# CSE1L, Chromosome segregation 1-like protein, Canis lupus

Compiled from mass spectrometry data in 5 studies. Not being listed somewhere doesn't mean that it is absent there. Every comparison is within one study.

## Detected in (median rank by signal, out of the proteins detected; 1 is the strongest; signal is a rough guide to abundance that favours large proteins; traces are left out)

endothelial colony-forming cells  #600 of 7200 (1 study)
SI-6 cells (Canis lupus familiaris with Influenza A virus)  #350 of 1300 (1 study)
MDCK cells (Canis lupus familiaris with Influenza A virus)  #460 of 1300 (1 study)
mammary tumor  #930 of 2000 (1 study)

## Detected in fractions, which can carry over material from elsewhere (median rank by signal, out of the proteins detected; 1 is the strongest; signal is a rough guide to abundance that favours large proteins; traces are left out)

dog uterine stromal cells, extracellular vesicles  #410 of 2200 (1 study)
ileum, mucus  #740 of 3100 (1 study)
distal colon, mucus  #890 of 3600 (1 study)